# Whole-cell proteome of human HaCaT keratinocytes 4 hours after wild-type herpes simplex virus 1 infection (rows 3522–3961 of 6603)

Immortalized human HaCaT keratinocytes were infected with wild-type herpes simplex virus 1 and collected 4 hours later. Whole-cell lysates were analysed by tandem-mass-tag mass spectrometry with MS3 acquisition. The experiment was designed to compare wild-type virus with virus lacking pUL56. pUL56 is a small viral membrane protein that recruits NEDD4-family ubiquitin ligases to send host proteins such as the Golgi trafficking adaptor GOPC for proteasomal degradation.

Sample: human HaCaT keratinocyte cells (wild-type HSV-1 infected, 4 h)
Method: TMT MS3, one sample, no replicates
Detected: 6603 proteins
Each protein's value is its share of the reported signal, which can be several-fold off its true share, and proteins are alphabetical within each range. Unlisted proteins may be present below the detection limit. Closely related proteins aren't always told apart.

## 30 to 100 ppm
Symbol,Protein name
ABCB7,"Iron-sulfur clusters transporter ABCB7, mitochondrial"
ACADS,"Short-chain specific acyl-CoA dehydrogenase, mitochondrial"
ACADSB,"Short/branched chain specific acyl-CoA dehydrogenase, mitochondrial"
ACSF3,"Malonate--CoA ligase ACSF3, mitochondrial"
ACSS2,"Acetyl-coenzyme A synthetase, cytoplasmic"
ADAP1,Arf-GAP with dual PH domain-containing protein 1
ADNP2,Activity-dependent neuroprotector homeobox protein 2
ADO,2-aminoethanethiol dioxygenase
AGO3,Protein argonaute-3
AHR,Aryl hydrocarbon receptor
ALKBH5,RNA demethylase ALKBH5
ANAPC5,Anaphase-promoting complex subunit 5
ANKIB1,Ankyrin repeat and IBR domain-containing protein 1
AP4E1,AP-4 complex subunit epsilon-1
APLP2,Amyloid beta precursor like protein 2
ARMH3,Armadillo-like helical domain-containing protein 3
ARPIN,Arpin
ARRB1,Beta-arrestin-1
ARRDC1,Arrestin domain-containing protein 1
ASAP2,"Arf-GAP with SH3 domain, ANK repeat and PH domain-containing protein 2"
ATP5F1D,"ATP synthase F(1) complex subunit delta, mitochondrial"
ATP6V0D1,V-type proton ATPase subunit d 1
ATR,Serine/threonine-protein kinase ATR
ATRIP,ATR-interacting protein
AUH,"Methylglutaconyl-CoA hydratase, mitochondrial"
B3GLCT,"Beta-1,3-glucosyltransferase"
BABAM2,BRISC and BRCA1-A complex member 2
BCAT1,"Branched-chain-amino-acid aminotransferase, cytosolic"
BCKDHB,"2-oxoisovalerate dehydrogenase subunit beta, mitochondrial"
BCL2L13,Bcl-2-like protein 13
BICD1,Protein bicaudal D homolog 1
BIN1,Myc box-dependent-interacting protein 1
BNIP1,Vesicle transport protein SEC20
BRAT1,Integrator complex assembly factor BRAT1
BRD7,Bromodomain-containing protein 7
BRD8,Bromodomain-containing protein 8
C1orf198,Uncharacterized protein C1orf198
CAMK2D,Calcium/calmodulin-dependent protein kinase type II subunit delta
CASC3,Protein CASC3
CASP8,Caspase-8
CASP8AP2,CASP8-associated protein 2
CC2D1B,Coiled-coil and C2 domain-containing protein 1B
CCDC22,Coiled-coil domain-containing protein 22
CCDC25,Coiled-coil domain-containing protein 25
CCDC90B,"Coiled-coil domain-containing protein 90B, mitochondrial"
CCDC91,Coiled-coil domain-containing protein 91
CCNH,Cyclin-H
CCNK,Cyclin-K
CDCP1,CUB domain-containing protein 1
CDK5RAP1,Mitochondrial tRNA methylthiotransferase CDK5RAP1
CENPV,Centromere protein V
CEP85,Centrosomal protein of 85 kDa
CEP97,Centrosomal protein of 97 kDa
CHMP4C,Charged multivesicular body protein 4c
CHP1,Calcineurin B homologous protein 1
CHTF18,Chromosome transmission fidelity protein 18 homolog
CIAO1,Probable cytosolic iron-sulfur protein assembly protein CIAO1
CLNS1A,Methylosome subunit pICln
CMIP,C-Maf-inducing protein
CNNM4,Metal transporter CNNM4
CNOT4,CCR4-NOT transcription complex subunit 4
COA6,Cytochrome c oxidase assembly factor 6 homolog
COBL,Protein cordon-bleu
COL7A1,Collagen alpha-1(VII) chain
COQ3,"Ubiquinone biosynthesis O-methyltransferase, mitochondrial"
COX7C,"Cytochrome c oxidase subunit 7C, mitochondrial"
CRTC2,CREB-regulated transcription coactivator 2
CSNK1G3,Casein kinase I isoform gamma-3
CTSC,Dipeptidyl peptidase 1
CUSTOS,Protein CUSTOS
CXorf38,Uncharacterized protein CXorf38
DAB2IP,Disabled homolog 2-interacting protein
DAGLB,Diacylglycerol lipase-beta
DBN1,Drebrin
DCBLD2,"Discoidin, CUB and LCCL domain-containing protein 2"
DCTN5,Dynactin subunit 5
DCTPP1,dCTP pyrophosphatase 1
DDHD2,Triacylglycerol hydrolase DDHD2
DDI2,Protein DDI1 homolog 2
DDR1,Epithelial discoidin domain-containing receptor 1
DHCR7,7-dehydrocholesterol reductase
DHPS,Deoxyhypusine synthase
DHRS7,Dehydrogenase/reductase SDR family member 7
DHTKD1,2-oxoadipate dehydrogenase complex component E1
DNAJA3,"DnaJ homolog subfamily A member 3, mitochondrial"
DNAJB6,DnaJ homolog subfamily B member 6
DNAJC1,DnaJ homolog subfamily C member 1
DNTTIP1,Deoxynucleotidyltransferase terminal-interacting protein 1
DPH6,Diphthine--ammonia ligase
DTWD1,tRNA-uridine aminocarboxypropyltransferase 1
DUOX1,Dual oxidase 1
DUS1L,tRNA-dihydrouridine(16/17) synthase [NAD(P)(+)]-like
DUS3L,tRNA-dihydrouridine(47) synthase [NAD(P)(+)]-like
DYRK1A,Dual specificity tyrosine-phosphorylation-regulated kinase 1A
EAPP,E2F-associated phosphoprotein
ECI1,"Enoyl-CoA delta isomerase 1, mitochondrial"
EGLN1,Egl nine homolog 1
ELP4,Elongator complex protein 4
EMC3,ER membrane protein complex subunit 3
EMG1,Ribosomal RNA small subunit methyltransferase NEP1
ENOPH1,Enolase-phosphatase E1
EPC1,Enhancer of polycomb homolog 1
EPHB3,Ephrin type-B receptor 3
EPHX1,Epoxide hydrolase 1
EPN1,Epsin-1
ERBIN,Erbin
ERCC4,DNA repair endonuclease XPF
EXOSC6,Exosome complex component MTR3
EYA3,Protein phosphatase EYA3
FAH,Fumarylacetoacetase
FAM107B,Protein FAM107B
FAM83D,Protein FAM83D
FAM83G,Protein FAM83G
FARS2,"Phenylalanine--tRNA ligase, mitochondrial"
FBXO5,F-box only protein 5
FGFBP1,Fibroblast growth factor-binding protein 1
FNDC3B,Fibronectin type III domain-containing protein 3B
FOSB,Protein FosB
FRMPD3,FERM and PDZ domain-containing protein 3
FTH1,Ferritin heavy chain
FTSJ1,tRNA (cytidine(32)/guanosine(34)-2'-O)-methyltransferase
GATC,"Glutamyl-tRNA(Gln) amidotransferase subunit C, mitochondrial"
GBA1,Lysosomal acid glucosylceramidase
GCDH,"Glutaryl-CoA dehydrogenase, mitochondrial"
GDAP1,Ganglioside-induced differentiation-associated protein 1
GET4,Golgi to ER traffic protein 4 homolog
GMEB2,Glucocorticoid modulatory element-binding protein 2
GMIP,GEM-interacting protein
GNA13,Guanine nucleotide-binding protein subunit alpha-13
GNB1,Guanine nucleotide-binding protein G(I)/G(S)/G(T) subunit beta-1
GNG12,Guanine nucleotide-binding protein G(I)/G(S)/G(O) subunit gamma-12
GOLM2,Protein GOLM2
GON4L,GON-4-like protein
GPALPP1,GPALPP motifs-containing protein 1
GPATCH11,G patch domain-containing protein 11
GPR107,Protein GPR107
GPR108,Protein GPR108
GPX4,Phospholipid hydroperoxide glutathione peroxidase GPX4
GPX8,Probable glutathione peroxidase 8
GRHPR,Glyoxylate reductase/hydroxypyruvate reductase
GRK2,Beta-adrenergic receptor kinase 1
GRWD1,Glutamate-rich WD repeat-containing protein 1
GSPT2,Eukaryotic peptide chain release factor GTP-binding subunit ERF3B
GSTCD,Glutathione S-transferase C-terminal domain-containing protein
H2AZ1,Histone H2A.Z
HACD3,Very-long-chain (3R)-3-hydroxyacyl-CoA dehydratase 3
HAUS8,HAUS augmin-like complex subunit 8
HCAR2,Hydroxycarboxylic acid receptor 2
HDGFL3,Hepatoma-derived growth factor-related protein 3
HLA-B,"HLA class I histocompatibility antigen, B alpha chain"
HMGN3,High mobility group nucleosome-binding domain-containing protein 3
HOOK2,Protein Hook homolog 2
HPCAL1,Hippocalcin-like protein 1
HSD17B8,(3R)-3-hydroxyacyl-CoA dehydrogenase
HSPG2,Basement membrane-specific heparan sulfate proteoglycan core protein
ICAM1,Intercellular adhesion molecule 1
IFT172,Intraflagellar transport protein 172 homolog
IFT80,Intraflagellar transport protein 80 homolog
IKBIP,Inhibitor of nuclear factor kappa-B kinase-interacting protein
IMP4,U3 small nucleolar ribonucleoprotein protein IMP4
IMPA1,Inositol monophosphatase 1
INO80,Chromatin-remodeling ATPase INO80
INTS6,Integrator complex subunit 6
INTS7,Integrator complex subunit 7
IPO11,Importin-11
IRS2,Insulin receptor substrate 2
ISG15,Ubiquitin-like protein ISG15
ISOC1,Isochorismatase domain-containing protein 1
ITCH,E3 ubiquitin-protein ligase Itchy homolog
ITGA5,Integrin alpha-5
ITGB5,Integrin beta-5
JAG1,Protein jagged-1
KDM5A,Lysine-specific demethylase 5A
KDM5C,Lysine-specific demethylase 5C
KDM6A,Lysine-specific demethylase 6A
KIAA1143,Uncharacterized protein KIAA1143
KIF16B,Kinesin-like protein KIF16B
KIF18B,Kinesin-like protein KIF18B
KIF22,Kinesin-like protein KIF22
LACTB,"Serine beta-lactamase-like protein LACTB, mitochondrial"
LAMA2,Laminin subunit alpha-2
LANCL1,Glutathione S-transferase LANCL1
LCOR,Ligand-dependent corepressor
LDLRAP1,Low density lipoprotein receptor adapter protein 1
LEMD2,LEM domain-containing protein 2
LPCAT1,Lysophosphatidylcholine acyltransferase 1
LRIF1,Ligand-dependent nuclear receptor-interacting factor 1
LRRC8A,Volume-regulated anion channel subunit LRRC8A
LRRC8C,Volume-regulated anion channel subunit LRRC8C
LRRC8D,Volume-regulated anion channel subunit LRRC8D
LSM14A,Protein LSM14 homolog A
LSM6,U6 snRNA-associated Sm-like protein LSm6
LTO1,Protein LTO1 homolog
MAGOHB,Protein mago nashi homolog 2
MALT1,Mucosa-associated lymphoid tissue lymphoma translocation protein 1
MAML1,Mastermind-like protein 1
MAPK14,Mitogen-activated protein kinase 14
MAPKAPK3,MAP kinase-activated protein kinase 3
MARCKSL1,MARCKS-related protein
MED1,Mediator of RNA polymerase II transcription subunit 1
MED13L,Mediator of RNA polymerase II transcription subunit 13-like
MED15,Mediator of RNA polymerase II transcription subunit 15
MED17,Mediator of RNA polymerase II transcription subunit 17
MED26,Mediator of RNA polymerase II transcription subunit 26
MELK,Maternal embryonic leucine zipper kinase
MELTF,Melanotransferrin
METTL5,rRNA N(6)-adenosine-methyltransferase METTL5
MGA,MAX gene-associated protein
MICAL2,[F-actin]-monooxygenase MICAL2
MICALL2,MICAL-like protein 2
MKRN2,E3 ubiquitin-protein ligase makorin-2
MOB1B,MOB kinase activator 1B
MRPL14,Large ribosomal subunit protein uL14m
MRPL17,Large ribosomal subunit protein bL17m
MRPL18,Large ribosomal subunit protein uL18m
MRPS18A,Large ribosomal subunit protein mL66
MRPS2,Small ribosomal subunit protein uS2m
MRPS35,Small ribosomal subunit protein mS35
MRPS6,Small ribosomal subunit protein bS6m
MST1R,Macrophage-stimulating protein receptor
MT1L,Metallothionein-1L
MTCH1,Mitochondrial carrier homolog 1
MTERF3,"Transcription termination factor 3, mitochondrial"
MTERF4,"Transcription termination factor 4, mitochondrial"
MTMR2,"Phosphatidylinositol-3,5-bisphosphate 3-phosphatase MTMR2"
MTPN,Myotrophin
MTUS1,Microtubule-associated tumor suppressor 1
MUL1,Mitochondrial ubiquitin ligase activator of NFKB 1
MYG1,MYG1 exonuclease
MYO9A,Unconventional myosin-IXa
MZT2B,Mitotic-spindle organizing protein 2B
NAV1,Neuron navigator 1
NAXD,ATP-dependent (S)-NAD(P)H-hydrate dehydratase
NCDN,Neurochondrin
NCEH1,Neutral cholesterol ester hydrolase 1
NCF2,Neutrophil cytosol factor 2
NDUFA12,NADH dehydrogenase [ubiquinone] 1 alpha subcomplex subunit 12
NDUFA4,Cytochrome c oxidase subunit NDUFA4
NDUFA5,NADH dehydrogenase [ubiquinone] 1 alpha subcomplex subunit 5
NDUFS5,NADH dehydrogenase [ubiquinone] iron-sulfur protein 5
NFKBIE,NF-kappa-B inhibitor epsilon
NFRKB,Nuclear factor related to kappa-B-binding protein
NFX1,Transcriptional repressor NF-X1
NIF3L1,NIF3-like protein 1
NOL7,U3 small nucleolar RNA-associated protein NOL7
NOL9,Polynucleotide 5'-hydroxyl-kinase NOL9
NOP10,H/ACA ribonucleoprotein complex subunit 3
NRAS,GTPase NRas
NRBP1,Nuclear receptor-binding protein
NRP2,Neuropilin-2
NSUN6,tRNA (cytosine(72)-C(5))-methyltransferase NSUN6
NTHL1,Endonuclease III-like protein 1
NUMB,Protein numb homolog
NUP35,Nucleoporin NUP35
NUP43,Nucleoporin Nup43
OASL,2'-5'-oligoadenylate synthase-like protein
OCRL,Inositol polyphosphate 5-phosphatase OCRL
ODR4,Protein odr-4 homolog
OSBPL10,Oxysterol-binding protein-related protein 10
OSBPL1A,Oxysterol-binding protein-related protein 1
OSGEP,tRNA N6-adenosine threonylcarbamoyltransferase
OTUD5,OTU domain-containing protein 5
PAXIP1,PAX-interacting protein 1
PCCB,"Propionyl-CoA carboxylase beta chain, mitochondrial"
PDCD4,Programmed cell death protein 4
PDCL3,Phosducin-like protein 3
PDZD8,PDZ domain-containing protein 8
PEX19,Peroxisomal biogenesis factor 19
PFDN2,Prefoldin subunit 2
PGRMC2,Membrane-associated progesterone receptor component 2
PHC2,Polyhomeotic-like protein 2
PI4K2A,Phosphatidylinositol 4-kinase type 2-alpha
PI4KB,Phosphatidylinositol 4-kinase beta
PIBF1,Progesterone-induced-blocking factor 1
PIK3CB,"Phosphatidylinositol 4,5-bisphosphate 3-kinase catalytic subunit beta isoform"
PIK3R2,Phosphatidylinositol 3-kinase regulatory subunit beta
PIN1,Peptidyl-prolyl cis-trans isomerase NIMA-interacting 1
PINX1,PIN2/TERF1-interacting telomerase inhibitor 1
PLEK2,Pleckstrin-2
PLEKHA5,Pleckstrin homology domain-containing family A member 5
PLOD2,"Procollagen-lysine,2-oxoglutarate 5-dioxygenase 2"
PNISR,Arginine/serine-rich protein PNISR
POLDIP2,Polymerase delta-interacting protein 2
POLR2C,DNA-directed RNA polymerase II subunit RPB3
POLR2G,DNA-directed RNA polymerase II subunit RPB7
PPP1R13B,Apoptosis-stimulating of p53 protein 1
PPP1R14B,Protein phosphatase 1 regulatory subunit 14B
PPP2CB,Serine/threonine-protein phosphatase 2A catalytic subunit beta isoform
PRAG1,Inactive tyrosine-protein kinase PRAG1
PREB,Guanine nucleotide-exchange factor SEC12
PRKAR1A,cAMP-dependent protein kinase type I-alpha regulatory subunit
PRKD2,Serine/threonine-protein kinase D2
PRNP,Major prion protein
PSMB10,Proteasome subunit beta type-10
PSMG1,Proteasome assembly chaperone 1
PTCD1,"Pentatricopeptide repeat-containing protein 1, mitochondrial"
PTGR2,Prostaglandin reductase 2
PTGR3,Prostaglandin reductase 3
PTPN2,Tyrosine-protein phosphatase non-receptor type 2
PTPN6,Tyrosine-protein phosphatase non-receptor type 6
PUM2,Pumilio homolog 2
PUS7L,Pseudouridylate synthase PUS7L
QDPR,Dihydropteridine reductase
QKI,KH domain-containing RNA-binding protein QKI
QNG1,Queuosine 5'-phosphate N-glycosylase/hydrolase
RAB12,Ras-related protein Rab-12
RAB18,Ras-related protein Rab-18
RAB35,Ras-related protein Rab-35
RAB38,Ras-related protein Rab-38
RAB5B,Ras-related protein Rab-5B
RAB5IF,GEL complex subunit OPTI
RABEP2,Rab GTPase-binding effector protein 2
RABGAP1L,Rab GTPase-activating protein 1-like
RALGAPA2,Ral GTPase-activating protein subunit alpha-2
RASA2,Ras GTPase-activating protein 2
RASA4B,Ras GTPase-activating protein 4B
RBM3,RNA-binding protein 3
RBMS1,"RNA-binding motif, single-stranded-interacting protein 1"
RBMXL3,"RNA-binding motif protein, X-linked-like-3"
RFK,Riboflavin kinase
RFX1,MHC class II regulatory factor RFX1
RFX5,DNA-binding protein RFX5
RGS10,Regulator of G-protein signaling 10
RIPK1,Receptor-interacting serine/threonine-protein kinase 1
RMI1,RecQ-mediated genome instability protein 1
RNGTT,mRNA-capping enzyme
RP2,Protein XRP2
RPA2,Replication protein A 32 kDa subunit
RPRD1B,Regulation of nuclear pre-mRNA domain-containing protein 1B
RPS19BP1,Active regulator of SIRT1
RSRC2,Arginine/serine-rich coiled-coil protein 2
SAP130,Histone deacetylase complex subunit SAP130
SCPEP1,Retinoid-inducible serine carboxypeptidase
SDC4,Syndecan-4
SEC14L2,SEC14-like protein 2
SELENOS,Selenoprotein S
SENP3,Sentrin-specific protease 3
SETD1A,Histone-lysine N-methyltransferase SETD1A
SETD1B,Histone-lysine N-methyltransferase SETD1B
SETX,Probable helicase senataxin
SH3D19,SH3 domain-containing protein 19
SHCBP1,SHC SH2 domain-binding protein 1
SIRT3,"NAD-dependent protein deacetylase sirtuin-3, mitochondrial"
SLAIN2,SLAIN motif-containing protein 2
SLC25A10,Mitochondrial dicarboxylate carrier
SLC35B2,Adenosine 3'-phospho 5'-phosphosulfate transporter 1
SLC39A10,Zinc transporter ZIP10
SLC7A1,High affinity cationic amino acid transporter 1
SLC7A5,Large neutral amino acids transporter small subunit 1
SLC7A6OS,Probable RNA polymerase II nuclear localization protein SLC7A6OS
SMARCA2,SWI/SNF-related matrix-associated actin-dependent regulator of chromatin subfamily A member 2
SMARCB1,SWI/SNF-related matrix-associated actin-dependent regulator of chromatin subfamily B member 1
SMC6,Structural maintenance of chromosomes protein 6
SMG5,Nonsense-mediated mRNA decay factor SMG5
SNAPC4,snRNA-activating protein complex subunit 4
SNAPIN,SNARE-associated protein Snapin
SNF8,Vacuolar-sorting protein SNF8
SNRNP40,U5 small nuclear ribonucleoprotein 40 kDa protein
SNRPF,Small nuclear ribonucleoprotein F
SNX17,Sorting nexin-17
SOAT1,Sterol O-acyltransferase 1
SOD2,"Superoxide dismutase [Mn], mitochondrial"
SP4,Transcription factor Sp4
SPAST,Spastin
SPC24,Kinetochore protein Spc24
SPRYD3,SPRY domain-containing protein 3
SRC,Proto-oncogene tyrosine-protein kinase Src
SRPK2,SRSF protein kinase 2
SRR,Serine racemase
SSR4,Translocon-associated protein subunit delta
STAG1,Cohesin subunit SA-1
STAT2,Signal transducer and activator of transcription 2
STEAP3,Metalloreductase STEAP3
STON1,Stonin-1
STRN4,Striatin-4
STX4,Syntaxin-4
SUZ12,Polycomb protein SUZ12
SYNJ1,Synaptojanin-1
SYPL1,Synaptophysin-like protein 1
SYTL4,Synaptotagmin-like protein 4
TAB2,TGF-beta-activated kinase 1 and MAP3K7-binding protein 2
TACO1,Translational activator of cytochrome c oxidase 1
TBC1D10B,TBC1 domain family member 10B
TBCC,Tubulin-specific chaperone C
TCF25,Ribosome quality control complex subunit TCF25
TDP1,Tyrosyl-DNA phosphodiesterase 1
TECR,Very-long-chain enoyl-CoA reductase
TFCP2,Alpha-globin transcription factor CP2
TGFB1I1,Transforming growth factor beta-1-induced transcript 1 protein
THOC3,THO complex subunit 3
THOC6,THO complex subunit 6
TINF2,TERF1-interacting nuclear factor 2
TJAP1,Tight junction-associated protein 1
TMA16,Translation machinery-associated protein 16
TMEM11,"Transmembrane protein 11, mitochondrial"
TMOD1,Tropomodulin-1
TMX2,Thioredoxin-related transmembrane protein 2
TOM1L1,TOM1-like protein 1
TOMM6,Mitochondrial import receptor subunit TOM6 homolog
TP53I3,Quinone oxidoreductase PIG3
TPBG,Trophoblast glycoprotein
TRAF7,E3 ubiquitin-protein ligase TRAF7
TRIR,Telomerase RNA component interacting RNase
TRMT10A,tRNA methyltransferase 10 homolog A
TRMT2A,tRNA (uracil-5-)-methyltransferase homolog A
TSC1,Hamartin
TSC22D1,TSC22 domain family protein 1
TSC22D4,TSC22 domain family protein 4
TSN,Translin
TSR3,18S rRNA aminocarboxypropyltransferase
TST,Thiosulfate sulfurtransferase
TTC33,Tetratricopeptide repeat protein 33
TTF1,Transcription termination factor 1
TULP2,Tubby-related protein 2
TYMP,Thymidine phosphorylase
UAP1L1,UDP-N-acetylhexosamine pyrophosphorylase-like protein 1
UBE2K,Ubiquitin-conjugating enzyme E2 K
UBE2R2,Ubiquitin-conjugating enzyme E2 R2
UBQLN2,Ubiquilin-2
UEVLD,Ubiquitin-conjugating enzyme E2 variant 3
UPP1,Uridine phosphorylase 1
USP3,Ubiquitin carboxyl-terminal hydrolase 3
VAMP8,Vesicle-associated membrane protein 8
VPS26B,Vacuolar protein sorting-associated protein 26B
VPS35L,VPS35 endosomal protein-sorting factor-like
WAC,WW domain-containing adapter protein with coiled-coil
WASHC3,WASH complex subunit 3
WDR37,WD repeat-containing protein 37
WDR48,WD repeat-containing protein 48
WDR76,WD repeat-containing protein 76
WFS1,Wolframin
WWTR1,WW domain-containing transcription regulator protein 1
XDH,Xanthine dehydrogenase/oxidase
YEATS2,YEATS domain-containing protein 2
YIPF3,Protein YIPF3
ZCCHC2,Zinc finger CCHC domain-containing protein 2
ZHX1,Zinc fingers and homeoboxes protein 1
ZMYND11,Zinc finger MYND domain-containing protein 11
ZNF143,Zinc finger protein 143
ZNHIT3,Zinc finger HIT domain-containing protein 3